Title: Chaetomium thermophilum CTHT_0061230 – Putative GTP binding protein

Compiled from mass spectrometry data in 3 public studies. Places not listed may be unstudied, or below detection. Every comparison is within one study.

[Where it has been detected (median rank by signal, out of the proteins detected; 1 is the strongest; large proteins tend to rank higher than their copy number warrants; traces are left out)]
mycelium | no. 230 of 3700 (1 study)
cultured cells | no. 440 of 5000 (1 study)

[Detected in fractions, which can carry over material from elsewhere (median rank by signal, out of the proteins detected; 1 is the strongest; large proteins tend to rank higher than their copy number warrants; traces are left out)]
cultured cells, high-molecular-weight SEC fractions | no. 40 of 3000 (1 study)